Proteins of syncytiotrophoblast microdissected from human term placenta [1-282 of 847]

The syncytiotrophoblast is the continuous multinucleated layer covering the placental villi. It is bathed in maternal blood, carries out nutrient and gas exchange, and makes the hormones of pregnancy. Regions of this outer layer were laser-microdissected from frozen sections of a single full-term placenta delivered by caesarean section, and analysed by label-free LC-MS/MS after one-pot microscale processing.

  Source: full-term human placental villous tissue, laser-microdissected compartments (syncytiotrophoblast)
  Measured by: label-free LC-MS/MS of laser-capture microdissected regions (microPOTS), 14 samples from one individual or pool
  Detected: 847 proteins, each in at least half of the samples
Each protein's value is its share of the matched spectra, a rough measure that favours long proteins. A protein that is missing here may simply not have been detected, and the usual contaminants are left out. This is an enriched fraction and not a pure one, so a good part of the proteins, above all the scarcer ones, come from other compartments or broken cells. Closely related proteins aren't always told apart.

gene,name,amount (ppm),known_location
PLEC,Plectin,27000,cytoplasm and cytoskeleton
COL6A3,Collagen alpha-3(VI) chain,21000,secreted and extracellular space
KRT8,"Keratin, type II cytoskeletal 8",17000,cytoplasm and nucleus
MYH9,Myosin-9,13000,cytoplasm and cytoskeleton
ALB,Albumin,12000,secreted
ACTB/ACTG1,"Actin, cytoplasmic 1",12000,cytoplasm and cytoskeleton
LMNA,Prelamin-A/C,11000,nucleus and nucleoplasm
KRT18,"Keratin, type I cytoskeletal 18",11000,nucleus and cytoplasm
VIM,Vimentin,9900,cytoplasm and cytoskeleton
CLTC,Clathrin heavy chain 1,8300,cytoplasmic vesicle membrane and membrane
ANXA1,Annexin A1,8300,nucleus and cytoplasm
KRT7,"Keratin, type II cytoskeletal 7",7800,cytoplasm
LAMB2,Laminin subunit beta-2,7600,secreted and extracellular space
LAMA2,Laminin subunit alpha-2,7600,secreted and extracellular space
HSP90B1,Endoplasmin,7600,endoplasmic reticulum and sarcoplasmic reticulum lumen
RRBP1,Ribosome-binding protein 1,7400,endoplasmic reticulum
KRT19,"Keratin, type I cytoskeletal 19",7300,
LAMC1,Laminin subunit gamma-1,7200,secreted and extracellular space
ANXA5,Annexin A5,6700,
HSPA5,Endoplasmic reticulum chaperone BiP,6500,endoplasmic reticulum and melanosome
MYH10,Myosin-10,6400,cell projection and lamellipodium
PDIA3,Protein disulfide-isomerase A3,6100,endoplasmic reticulum and melanosome
HBA1,Hemoglobin subunit alpha,6000,
HSPA8,Heat shock cognate 71 kDa protein,5900,cytoplasm and melanosome
H4C1,Histone H4,5600,nucleus and chromosome
ACTN4,Alpha-actinin-4,5600,nucleus and cytoplasm
DSP,Desmoplakin,5500,cell junction and desmosome
IQGAP2,Ras GTPase-activating-like protein IQGAP2,5300,
TGM2,Protein-glutamine gamma-glutamyltransferase 2,5100,cytoplasm and cytosol
TUBB,Tubulin beta chain,5000,cytoplasm and cytoskeleton
ANXA6,Annexin A6,4900,cytoplasm and melanosome
EZR,Ezrin,4800,apical cell membrane and cell projection
HBB,Hemoglobin subunit beta,4800,
HBG2,Hemoglobin subunit gamma-2,4600,
TLN1,Talin-1,4500,cell projection and ruffle membrane
HNRNPA2B1,Heterogeneous nuclear ribonucleoproteins A2/B1,4500,nucleus and nucleoplasm
ANXA2,Annexin A2,4400,secreted and extracellular space
VCL,Vinculin,4400,cell membrane and cell junction
LAMA5,Laminin subunit alpha-5,4300,secreted and extracellular space
IQGAP1,Ras GTPase-activating-like protein IQGAP1,4300,cell membrane and nucleus
CANX,Calnexin,4200,endoplasmic reticulum and mitochondrion
LMNB2,Lamin-B2,4200,nucleus
P4HB,Protein disulfide-isomerase,4100,endoplasmic reticulum and melanosome
SERPINA1,Alpha-1-antitrypsin,4000,secreted and endoplasmic reticulum
NCL,Nucleolin,4000,nucleus and nucleolus
ANXA4,Annexin A4,4000,zymogen granule membrane
ATP5F1B,"ATP synthase F(1) complex subunit beta, mitochondrial",3900,mitochondrion
HSPB1,Heat shock protein beta-1,3900,cytoplasm and nucleus
ATP5F1A,"ATP synthase F(1) complex subunit alpha, mitochondrial",3800,mitochondrion and cell membrane
C3,Complement C3,3700,secreted and cell surface
HNRNPK,Heterogeneous nuclear ribonucleoprotein K,3700,cytoplasm and nucleus
TFRC,Transferrin receptor protein 1,3700,cell membrane and melanosome
YWHAZ,14-3-3 protein zeta/delta,3600,cytoplasm and melanosome
RPN2,Dolichyl-diphosphooligosaccharide--protein glycosyltransferase subunit 2,3600,endoplasmic reticulum
CKAP4,Cytoskeleton-associated protein 4,3600,endoplasmic reticulum and cell membrane
GAPDH,Glyceraldehyde-3-phosphate dehydrogenase,3600,cytoplasm and cytosol
LMNB1,Lamin-B1,3600,nucleus
COL6A1,Collagen alpha-1(VI) chain,3600,secreted and extracellular space
F13A1,Coagulation factor XIII A chain,3600,cytoplasm and secreted
HSPD1,"60 kDa heat shock protein, mitochondrial",3500,mitochondrion
NID1,Nidogen-1,3500,secreted and extracellular space
CYP11A1,"Cholesterol side-chain cleavage enzyme, mitochondrial",3500,mitochondrion
TF,Serotransferrin,3400,secreted
HNRNPA1,Heterogeneous nuclear ribonucleoprotein A1,3400,nucleus and cytoplasm
DYNC1H1,Cytoplasmic dynein 1 heavy chain 1,3400,cytoplasm and cytoskeleton
VCP,Transitional endoplasmic reticulum ATPase,3300,cytoplasm and cytosol
SND1,Staphylococcal nuclease domain-containing protein 1,3300,cytoplasm and nucleus
LAMB1,Laminin subunit beta-1,3300,secreted and extracellular space
HSPG2,Basement membrane-specific heparan sulfate proteoglycan core protein,3300,secreted and extracellular space
XRCC6,X-ray repair cross-complementing protein 6,3300,nucleus and chromosome
TUBA1B,Tubulin alpha-1B chain,3300,cytoplasm and cytoskeleton
EEF1A1/EEF1A1P5,Elongation factor 1-alpha 1,3300,cytoplasm and nucleus
PKM,Pyruvate kinase PKM,3200,cytoplasm and nucleus
RPN1,Dolichyl-diphosphooligosaccharide--protein glycosyltransferase subunit 1,3200,endoplasmic reticulum and melanosome
POR,NADPH--cytochrome P450 reductase,3100,endoplasmic reticulum
HNRNPC,Heterogeneous nuclear ribonucleoproteins C1/C2,3100,nucleus
TAGLN2,Transgelin-2,3000,
HBG1,Hemoglobin subunit gamma-1,2900,
SLC25A5,ADP/ATP translocase 2,2900,mitochondrion and membrane
HSD3B1/HSD3B2,3 beta-hydroxysteroid dehydrogenase/Delta 5-->4-isomerase type 1,2800,endoplasmic reticulum and mitochondrion
HNRNPU,Heterogeneous nuclear ribonucleoprotein U,2700,nucleus and chromosome
CSH1/CSH2,Chorionic somatomammotropin hormone 1,2700,secreted
COL1A1,Collagen alpha-1(I) chain,2700,secreted and extracellular space
TPR,Nucleoprotein TPR,2700,nucleus and nuclear pore complex
H2BC12/H2BC12L/H2BC5/…,Histone H2B type 1-K,2600,nucleus and chromosome
SFPQ,"Splicing factor, proline- and glutamine-rich",2600,nucleus and cytoplasm
APMAP,Adipocyte plasma membrane-associated protein,2600,membrane
COL6A2,Collagen alpha-2(VI) chain,2600,secreted and extracellular space
TKT,Transketolase,2600,
HSD11B2,11-beta-hydroxysteroid dehydrogenase type 2,2600,microsome and endoplasmic reticulum
ALPP/ALPG,"Alkaline phosphatase, placental type",2500,cell membrane
COL14A1,Collagen alpha-1(XIV) chain,2500,secreted and extracellular space
CYP19A1,Aromatase,2500,endoplasmic reticulum and microsome membrane
DHX9,ATP-dependent RNA helicase A,2500,nucleus and nucleoplasm
LCP1,Plastin-2,2500,cytoplasm and cytoskeleton
HADHA,"Trifunctional enzyme subunit alpha, mitochondrial",2500,mitochondrion
HSP90AA1,Heat shock protein HSP 90-alpha,2500,nucleus and cytoplasm
GANAB,Neutral alpha-glucosidase AB,2500,endoplasmic reticulum and Golgi
MAOA,Amine oxidase [flavin-containing] A,2400,mitochondrion
PDIA6,Protein disulfide-isomerase A6,2400,endoplasmic reticulum and cell membrane
STS,Steryl-sulfatase,2300,cytoplasmic vesicle and secretory vesicle
APOA1,Apolipoprotein A-I,2300,secreted
ACADVL,"Very long-chain specific acyl-CoA dehydrogenase, mitochondrial",2300,mitochondrion
RASA1,Ras GTPase-activating protein 1,2300,cytoplasm
CYB5R1,NADH-cytochrome b5 reductase 1,2300,membrane
PRKDC,DNA-dependent protein kinase catalytic subunit,2300,nucleus and nucleolus
IGHG1,Immunoglobulin heavy constant gamma 1,2300,secreted and cell membrane
EEF2,Elongation factor 2,2300,cytoplasm and nucleus
HNRNPM,Heterogeneous nuclear ribonucleoprotein M,2200,nucleus and nucleolus
AP2A1,AP-2 complex subunit alpha-1,2100,cell membrane and membrane
EIF4A1,Eukaryotic initiation factor 4A-I,2100,cytoplasm and perinuclear region
PHB1,Prohibitin 1,2100,mitochondrion and nucleus
AHNAK,Neuroblast differentiation-associated protein AHNAK,2100,nucleus
NIBAN2,Protein Niban 2,2100,cytoplasm and cytosol
CALR,Calreticulin,2100,endoplasmic reticulum and cytoplasm
RAB1A/RAB1B,Ras-related protein Rab-1A,2100,Golgi and endoplasmic reticulum
YWHAE,14-3-3 protein epsilon,2100,nucleus and cytoplasm
A2M,Alpha-2-macroglobulin,2000,secreted
SEC22B,Vesicle-trafficking protein SEC22b,2000,endoplasmic reticulum and Golgi
RPL6,Large ribosomal subunit protein eL6,2000,cytoplasm and cytosol
SLC2A1,"Solute carrier family 2, facilitated glucose transporter member 1",1900,cell membrane and melanosome
PHB2,Prohibitin-2,1900,mitochondrion and cytoplasm
HSPA9,"Stress-70 protein, mitochondrial",1900,mitochondrion and nucleus
HDLBP,Vigilin,1900,cytoplasm and nucleus
CAPN6,Calpain-6,1900,cytoplasm and perinuclear region
PABPC1,Polyadenylate-binding protein 1,1800,cytoplasm and stress granule
DDX3X,ATP-dependent RNA helicase DDX3X,1800,cell membrane and nucleus
NID2,Nidogen-2,1800,secreted and extracellular space
TAGLN,Transgelin,1800,cytoplasm
PDIA4,Protein disulfide-isomerase A4,1800,endoplasmic reticulum and melanosome
HSP90AB1,Heat shock protein HSP 90-beta,1800,cytoplasm and melanosome
HSPA1A/HSPA1B,Heat shock 70 kDa protein 1A,1700,cytoplasm and nucleus
TPM4,Tropomyosin alpha-4 chain,1700,cytoplasm and cytoskeleton
HNRNPR,Heterogeneous nuclear ribonucleoprotein R,1700,nucleus and microsome
ARL6IP5,PRA1 family protein 3,1700,endoplasmic reticulum and cell membrane
HNRNPA3,Heterogeneous nuclear ribonucleoprotein A3,1700,nucleus
EEF1G,Elongation factor 1-gamma,1700,
UBA1,Ubiquitin-like modifier-activating enzyme 1,1700,cytoplasm and mitochondrion
EIF3A,Eukaryotic translation initiation factor 3 subunit A,1700,cytoplasm
HYOU1,Hypoxia up-regulated protein 1,1700,endoplasmic reticulum
PGK1,Phosphoglycerate kinase 1,1700,cytoplasm and cytosol
SERPINB2,Plasminogen activator inhibitor 2,1600,cytoplasm and secreted
PTBP1,Polypyrimidine tract-binding protein 1,1600,nucleus
IDH2,"Isocitrate dehydrogenase [NADP], mitochondrial",1600,mitochondrion
DDOST,Dolichyl-diphosphooligosaccharide--protein glycosyltransferase 48 kDa subunit,1600,endoplasmic reticulum
MYL12B/MYL12A,Myosin regulatory light chain 12B,1600,
COL1A2,Collagen alpha-2(I) chain,1600,secreted and extracellular space
CALD1,Caldesmon,1600,cytoplasm and cytoskeleton
DYSF,Dysferlin,1600,cell membrane and sarcolemma
HADHB,"Trifunctional enzyme subunit beta, mitochondrial",1500,mitochondrion and endoplasmic reticulum
PICALM,Phosphatidylinositol-binding clathrin assembly protein,1500,cell membrane and membrane
HSD17B1,17-beta-hydroxysteroid dehydrogenase type 1,1500,cytoplasm
ITGB4,Integrin beta-4,1500,cell membrane and cell junction
HNRNPH1,Heterogeneous nuclear ribonucleoprotein H,1500,nucleus and nucleoplasm
MACROH2A1,Core histone macro-H2A.1,1500,nucleus and chromosome
RPL4,Large ribosomal subunit protein uL4,1500,cytoplasm
GSN,Gelsolin,1500,cytoplasm and cytoskeleton
FGA,Fibrinogen alpha chain,1500,secreted
XRCC5,X-ray repair cross-complementing protein 5,1500,nucleus and nucleolus
MOGS,Mannosyl-oligosaccharide glucosidase,1500,endoplasmic reticulum
RPS18,Small ribosomal subunit protein uS13,1500,cytoplasm
AP2B1/AP1B1,AP-2 complex subunit beta,1500,cell membrane and membrane
SPTAN1,"Spectrin alpha chain, non-erythrocytic 1",1400,cytoplasm and cytoskeleton
RPLP0/RPLP0P6,Large ribosomal subunit protein uL10,1400,nucleus and cytoplasm
PRDX2,Peroxiredoxin-2,1400,cytoplasm
CFL1/CFL2,Cofilin-1,1400,nucleus and cytoplasm
CLIC1,Chloride intracellular channel protein 1,1400,nucleus and cytoplasm
GNAI2,Guanine nucleotide-binding protein G(i) subunit alpha-2,1400,cytoplasm and cytoskeleton
MATR3,Matrin-3,1400,nucleus
GSTP1,Glutathione S-transferase P,1400,cytoplasm and mitochondrion
YWHAB,14-3-3 protein beta/alpha,1400,cytoplasm and melanosome
PRDX6,Peroxiredoxin-6,1400,cytoplasm and lysosome
CCT2,T-complex protein 1 subunit beta,1400,cytoplasm
JUP,Junction plakoglobin,1400,cell junction and adherens junction
IGF2BP3,Insulin-like growth factor 2 mRNA-binding protein 3,1400,nucleus and cytoplasm
ARF3/ARF1/ARF5,ADP-ribosylation factor 3,1400,Golgi and cytoplasm
PCBP1,Poly(rC)-binding protein 1,1400,nucleus and cytoplasm
GFPT1,Glutamine--fructose-6-phosphate aminotransferase [isomerizing] 1,1400,
RPS2,Small ribosomal subunit protein uS5,1300,cytoplasm and nucleus
RPL7,Large ribosomal subunit protein uL30,1300,cytoplasm
FLNA,Filamin-A,1300,cytoplasm and cell cortex
FSCN1,Fascin,1300,cytoplasm and cytosol
RPL3,Large ribosomal subunit protein uL3,1300,nucleus and nucleolus
H2AX/H2AC21,Histone H2AX,1300,nucleus and chromosome
COPA,Coatomer subunit alpha,1300,cytoplasm and Golgi
PNP,Purine nucleoside phosphorylase,1300,cytoplasm
RACK1,Small ribosomal subunit protein RACK1,1300,cell membrane and cytoplasm
DDX17,Probable ATP-dependent RNA helicase DDX17,1300,nucleus and nucleolus
FBN1,Fibrillin-1,1300,secreted and extracellular space
PFN1,Profilin-1,1300,cytoplasm and cytoskeleton
RBMX/RBMXL1,"RNA-binding motif protein, X chromosome",1300,nucleus
HP1BP3,Heterochromatin protein 1-binding protein 3,1300,nucleus and chromosome
SPTBN1,"Spectrin beta chain, non-erythrocytic 1",1200,cytoplasm and cytoskeleton
PRKCSH,Glucosidase 2 subunit beta,1200,endoplasmic reticulum
COL4A2,Collagen alpha-2(IV) chain,1200,secreted and extracellular space
NUMA1,Nuclear mitotic apparatus protein 1,1200,nucleus and nucleoplasm
LDHB,L-lactate dehydrogenase B chain,1200,cytoplasm and mitochondrion
STT3A,Dolichyl-diphosphooligosaccharide--protein glycosyltransferase subunit STT3A,1200,endoplasmic reticulum
RAB7A,Ras-related protein Rab-7a,1200,cytoplasmic vesicle and phagosome membrane
OGDH,2-oxoglutarate dehydrogenase complex component E1,1200,mitochondrion and nucleus
TPP1,Tripeptidyl-peptidase 1,1200,lysosome and melanosome
RPL15,Large ribosomal subunit protein eL15,1200,cytoplasm
ACTA2/ACTG2/ACTC1,"Actin, aortic smooth muscle",1200,cytoplasm and cytoskeleton
EIF4G1,Eukaryotic translation initiation factor 4 gamma 1,1200,cytoplasm and nucleus
TALDO1,Transaldolase,1200,nucleus and cytoplasm
SNRNP200,U5 small nuclear ribonucleoprotein 200 kDa helicase,1200,nucleus
LUM,Lumican,1200,secreted and extracellular space
VDAC1,Non-selective voltage-gated ion channel VDAC1,1200,mitochondrion and cell membrane
EIF4A3,Eukaryotic initiation factor 4A-III,1200,nucleus and cytoplasm
ILF2,Interleukin enhancer-binding factor 2,1200,nucleus and nucleolus
RPS3,Small ribosomal subunit protein uS3,1200,cytoplasm and nucleus
LMAN1,Protein ERGIC-53,1200,endoplasmic reticulum and Golgi
CALM1/CALM2/CALM3,Calmodulin-1,1100,cytoplasm and cytoskeleton
HNRNPH3,Heterogeneous nuclear ribonucleoprotein H3,1100,nucleus
CLIC4,Chloride intracellular channel protein 4,1100,cytoplasm and cytoskeleton
ENO1,Alpha-enolase,1100,cytoplasm and cell membrane
ANXA11,Annexin A11,1100,cytoplasm and melanosome
DDX1,ATP-dependent RNA helicase DDX1,1100,nucleus and cytoplasm
SEC31A,Protein transport protein Sec31A,1100,cytoplasm and cytoplasmic vesicle
ILVBL,2-hydroxyacyl-CoA lyase 2,1100,endoplasmic reticulum
KTN1,Kinectin,1100,endoplasmic reticulum
COPG1,Coatomer subunit gamma-1,1100,cytoplasm and Golgi
RAP1BL/RAP1B/RAP1A,Ras-related protein Rap-1b-like protein,1100,cell membrane and cytoplasm
VPS35,Vacuolar protein sorting-associated protein 35,1100,cytoplasm and membrane
PFKL,"ATP-dependent 6-phosphofructokinase, liver type",1100,cytoplasm
MYL6,Myosin light polypeptide 6,1100,
RAB5C,Ras-related protein Rab-5C,1100,cell membrane and early endosome membrane
RPLP2,Large ribosomal subunit protein P2,1100,
UGGT1,UDP-glucose:glycoprotein glucosyltransferase 1,1100,endoplasmic reticulum
APOE,Apolipoprotein E,1100,secreted and extracellular space
NPM1,Nucleophosmin,1100,nucleus and nucleolus
HNRNPUL2,Heterogeneous nuclear ribonucleoprotein U-like protein 2,1100,nucleus
CKMT1A,"Creatine kinase U-type, mitochondrial",1000,mitochondrion
MYO1C,Unconventional myosin-Ic,1000,cytoplasm and nucleus
ALDOA,Fructose-bisphosphate aldolase A,1000,cytoplasm and myofibril
SLC25A11,Mitochondrial 2-oxoglutarate/malate carrier protein,1000,mitochondrion
RPL13,Large ribosomal subunit protein eL13,1000,cytoplasm
USO1,General vesicular transport factor p115,1000,cytoplasm and cytosol
SEPTIN2,Septin-2,1000,cytoplasm and cytoskeleton
KCTD12,BTB/POZ domain-containing protein KCTD12,1000,presynaptic cell membrane and postsynaptic cell membrane
CAVIN1,Caveolae-associated protein 1,1000,membrane and caveola
DSG2,Desmoglein-2,1000,cell membrane and cell junction
PGRMC2,Membrane-associated progesterone receptor component 2,1000,membrane and nucleus
ATP5PO,"ATP synthase peripheral stalk subunit OSCP, mitochondrial",1000,mitochondrion
CTNNA1,Catenin alpha-1,1000,cytoplasm and cytoskeleton
NUP93,Nuclear pore complex protein Nup93,1000,nucleus and nuclear pore complex
SRSF1,Serine/arginine-rich splicing factor 1,1000,cytoplasm and nucleus
RAD23B,UV excision repair protein RAD23 homolog B,990,nucleus and cytoplasm
PPIB,Peptidyl-prolyl cis-trans isomerase B,980,virion and endoplasmic reticulum
ANXA3,Annexin A3,970,
MYOF,Myoferlin,970,cell membrane and nucleus
EIF5A,Eukaryotic translation initiation factor 5A-1,970,cytoplasm and nucleus
ACTN1,Alpha-actinin-1,970,cytoplasm and cytoskeleton
TMEM43,Transmembrane protein 43,970,endoplasmic reticulum and nucleus
MSN,Moesin,960,cell membrane and cytoplasm
CLIC3,Chloride intracellular channel protein 3,960,nucleus and membrane
BCAM,Basal cell adhesion molecule,950,cell membrane
H1-4/H1-3/H1-2/…,Histone H1.4,950,nucleus and chromosome
DDX39B,Spliceosome RNA helicase DDX39B,930,nucleus and cytoplasm
EPB41L3,Band 4.1-like protein 3,930,cytoplasm and cytoskeleton
RPS3A,Small ribosomal subunit protein eS1,930,cytoplasm and nucleus
VDAC2,Non-selective voltage-gated ion channel VDAC2,920,mitochondrion and membrane
SERPINH1,Serpin H1,920,endoplasmic reticulum
DDB1,DNA damage-binding protein 1,920,cytoplasm and nucleus
EEF1D,Elongation factor 1-delta,920,nucleus
CCT8,T-complex protein 1 subunit theta,910,cytoplasm and cytoskeleton
CALU,Calumenin,910,endoplasmic reticulum and Golgi
EHD2,EH domain-containing protein 2,910,cell membrane and membrane
TNPO1,Transportin-1,910,cytoplasm and nucleus
UBB/UBC/RPS27A/…,Polyubiquitin-B,910,cytoplasm and nucleus
TUFM,"Elongation factor Tu, mitochondrial",910,mitochondrion
ARCN1,Coatomer subunit delta,910,cytoplasm and Golgi
FN1,Fibronectin,900,secreted and extracellular space
CAPN1,Calpain-1 catalytic subunit,900,cytoplasm and cell membrane
ENDOU,Uridylate-specific endoribonuclease,900,secreted
ILF3,Interleukin enhancer-binding factor 3,880,nucleus and nucleolus
PPP2R1A/PPP2R1B,Serine/threonine-protein phosphatase 2A 65 kDa regulatory subunit A alpha isoform,870,cytoplasm and nucleus
CAPZB,F-actin-capping protein subunit beta,870,cytoplasm and cytoskeleton
YWHAG,14-3-3 protein gamma,870,cytoplasm and cytosol
PLIN3,Perilipin-3,860,lipid droplet and endosome membrane
TUBB4B,Tubulin beta-4B chain,860,cytoplasm and cytoskeleton
AGT,Angiotensinogen,860,secreted

The trophoblast keratins 7, 8, 18 and 19 rank high, together with desmoplakin, ezrin and ER chaperones such as BiP, endoplasmin and calnexin, fitting a secretory epithelial syncytium. The steroid enzyme 17-beta-hydroxysteroid dehydrogenase type 2 and adrenodoxin are also detected. At this microdissection scale the regions also take in the underlying basement membrane and nearby capillaries, as collagen VI, laminins and both adult and fetal hemoglobins show.